Title: Saccharomyces cerevisiae Aconitate hydratase, mitochondrial (ACO1) [P19414]

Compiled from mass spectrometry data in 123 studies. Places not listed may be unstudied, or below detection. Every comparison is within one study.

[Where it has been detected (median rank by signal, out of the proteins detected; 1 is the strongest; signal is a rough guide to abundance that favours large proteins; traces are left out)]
- colonies	no. 19 of 2500 (1 study)
- meiotic cells	no. 29 of 2600 (1 study)
- cultured cells	no. 120 of 2700 (98 studies, middle half 47 to 170)
- yeast bread (Triticum aestivum with Saccharomyces cerevisiae)	no. 87 of 1400 (1 study)

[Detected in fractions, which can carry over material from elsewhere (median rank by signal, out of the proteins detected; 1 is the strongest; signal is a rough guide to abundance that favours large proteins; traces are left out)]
- cultured cells, mitochondria	no. 8 of 2600 (7 studies, 2 to 33)
- cultured cells, 3,000 g pellet	no. 33 of 3900 (1 study)
- cultured cells, 1,000 g pellet	no. 91 of 3900 (1 study)
- cultured cells, vacuoles	no. 59 of 1600 (4 studies, 17 to 110)
- cultured cells, nucleus	no. 140 of 3400 (2 studies, 87 to 200)
- cultured cells, soluble fraction	no. 120 of 2200 (4 studies, 100 to 160)
- cultured cells, crude membranes	no. 170 of 3500 (1 study)
- cultured cells, 6,000 g pellet	no. 190 of 4000 (1 study)
- cultured cells, chromatin	no. 220 of 4300 (2 studies, 160 to 280)
- cultured cells, vacuolar membrane	no. 220 of 2600 (1 study)
- cultured cells, insoluble fraction	no. 340 of 3000 (2 studies, 330 to 360)
- cultured cells, heavy polysome fraction F5	no. 180 of 680 (1 study)
- cultured cells, polysome fraction F2 (disomes)	no. 230 of 920 (1 study)
- cultured cells, polysome fraction F3	no. 230 of 840 (1 study)
- cultured cells, monosome fraction F1	no. 250 of 1000 (1 study)
- cultured cells, polysome fraction F4	no. 240 of 810 (1 study)

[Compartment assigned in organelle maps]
- mitochondrion	yeast cells

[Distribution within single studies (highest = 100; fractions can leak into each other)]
- fractions of cultured cells: whole 100, crude membranes 29, carbonate-washed membranes 20, ER membranes, Rtn1 immunoisolation 13
- fractions of cultured cells: 3,000 g pellet 100, 1,000 g pellet 71, 6,000 g pellet 21, 12,000 g pellet 1, down to 24,000 g pellet 1

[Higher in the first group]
- stationary phase vs logarithmic phase, both in YPD medium, in Saccharomyces cerevisiae cells: 2.5-fold (n=2)
- nitrogen limitation (C/N 30) vs carbon limitation, in Saccharomyces cerevisiae chemostat cultures at dilution rate 0.2 per hour: 1.7-fold (n=2)
- nitrogen limitation (C/N 50) vs carbon limitation, in Saccharomyces cerevisiae chemostat cultures at dilution rate 0.2 per hour: 1.6-fold (n=2)
- 42 °C for 30 min vs 25 °C, Hsf1-depleted Msn2/4-deleted cells, in Saccharomyces cerevisiae anchor-away strain cells: 1.5-fold (n=3)
- spe1 deletion vs wild type, both under 6 h nitrogen starvation, in Saccharomyces cerevisiae BY4741 yeast cells: 1.7-fold (n=4)
- desiccated and rehydrated soluble fraction vs total lysate, in clarified lysate of Saccharomyces cerevisiae BY4742 cells from log-phase culture: 1.6-fold (n=3)
- ethanol vs glucose as carbon source, wild type, in Saccharomyces cerevisiae cells: 3.8-fold (n=4)
- oleate vs glucose as carbon source, in whole cells of Saccharomyces cerevisiae strain BY4741: 2.1-fold (n=4)

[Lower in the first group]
- NatA knockout vs wild type, both grown on glycerol, in BY4741 yeast cells: 1.8-fold (n=3)
- 12 °C vs 30 °C, in Saccharomyces cerevisiae bioethanol strain Ethanol Red grown in anaerobic glucose-limited chemostats: 2.5-fold (n=3)
- 0.45 mM H2O2 (15 min) vs untreated, monosome fraction, in sucrose gradient fractions of formaldehyde-crosslinked cytoplasmic extracts from Saccharomyces cerevisiae BY4741 cells: 1.7-fold (n=4)
- 10 mM 3-AT (15 min) vs untreated, monosome fraction, in sucrose gradient fractions of formaldehyde-crosslinked cytoplasmic extracts from Saccharomyces cerevisiae BY4741 cells: 1.6-fold (n=4)
- rrp6 deletion vs wild type, both naive, in Saccharomyces cerevisiae BY4741 rrp6 deletion cells vs Saccharomyces cerevisiae BY4741 wild-type cells: 2.5-fold (n=4)

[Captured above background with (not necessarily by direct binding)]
- V5-Pdr3 pull-down vs untagged control, both under import stress, in anti-V5 pull-downs of V5-Pdr3 from W303 yeast cells vs anti-V5 pull-downs from W303 yeast cells (no V5 tag control): 3.4-fold (n=2)
- Mic60-PA pull-down vs untagged wild-type control, in Protein A affinity purifications from Saccharomyces cerevisiae mitochondria: 3.8-fold (n=4)
- Psd1-His vs untagged wild type, in Psd1-His containing complexes from mitochondria of Saccharomyces cerevisiae: 4.3-fold (n=4)
- Aim11-HA pull-down vs empty vector, in anti-HA immunoprecipitates from isolated mitochondria of Saccharomyces cerevisiae: quantified only in Aim11-HA (n=2)

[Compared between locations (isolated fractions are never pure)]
- pellet vs supernatant fraction, unstressed, in high-speed sedimentation fractions of cross-linked lysate of Saccharomyces cerevisiae cells expressing Myc-tagged Tpk3: 23-fold lower (n=3)
- Elo3-isolated ER membranes vs whole cell lysate, in Saccharomyces cerevisiae cells expressing Elo3 bait grown in SCD complete medium: 5.5-fold lower (n=3)
- Rtn1-isolated ER membranes vs whole cell lysate, in Saccharomyces cerevisiae cells expressing Rtn1 bait grown in SCD complete medium: 5.2-fold lower (n=3)

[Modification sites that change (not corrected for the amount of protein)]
- S20 phosphorylation (P19414): nitrogen starvation vs exponential growth, wild type, in Saccharomyces cerevisiae wild-type cells grown in synthetic dextrose complete medium: 4.1-fold lower (n=6)
- S239 phosphorylation (P19414): rapamycin for 1 h vs untreated, in npr1 deletion cells, in Saccharomyces cerevisiae cells grown in synthetic dextrose complete medium: 1.9-fold higher (n=3)
- S381 phosphorylation (P19414): nitrogen starvation vs exponential growth, wild type, in Saccharomyces cerevisiae wild-type cells grown in synthetic dextrose complete medium: 1.9-fold lower (n=6)
- S385 phosphorylation (P19414): nitrogen starvation vs exponential growth, wild type, in Saccharomyces cerevisiae wild-type cells grown in synthetic dextrose complete medium: 1.8-fold lower (n=6)
- S386 phosphorylation (P19414): nitrogen starvation vs exponential growth, wild type, in Saccharomyces cerevisiae wild-type cells grown in synthetic dextrose complete medium: 5.1-fold lower (n=6)
- S391 phosphorylation (P19414): nitrogen starvation vs exponential growth, wild type, in Saccharomyces cerevisiae wild-type cells grown in synthetic dextrose complete medium: 2.4-fold lower (n=6)
- S467 phosphorylation (P19414): nitrogen starvation vs exponential growth, wild type, in Saccharomyces cerevisiae wild-type cells grown in synthetic dextrose complete medium: 2.2-fold lower (n=6)
- S468 phosphorylation (P19414): nitrogen starvation vs exponential growth, wild type, in Saccharomyces cerevisiae wild-type cells grown in synthetic dextrose complete medium: 1.7-fold lower (n=6)
- T414 phosphorylation (P19414): nitrogen starvation vs exponential growth, wild type, in Saccharomyces cerevisiae wild-type cells grown in synthetic dextrose complete medium: 3-fold lower (n=6)
- T508 phosphorylation (P19414): nitrogen starvation vs exponential growth, wild type, in Saccharomyces cerevisiae wild-type cells grown in synthetic dextrose complete medium: 1.9-fold lower (n=6)